**Chlorocebus sabaeus Vimentin (VIM) [A0A0D9RJU1]**

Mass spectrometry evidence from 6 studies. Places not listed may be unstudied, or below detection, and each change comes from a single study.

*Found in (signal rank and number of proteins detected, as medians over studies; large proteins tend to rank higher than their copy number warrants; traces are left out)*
COS-7 cells [#6 of 7900 (1 study)]
Vero E6 cells (Chlorocebus sabaeus with Severe acute respiratory syndrome coronavirus 2) [#9 of 1600 (5 studies, 3 to 53)]
Vero E6 cells [#32 of 5100 (2 studies, 3 to 60)]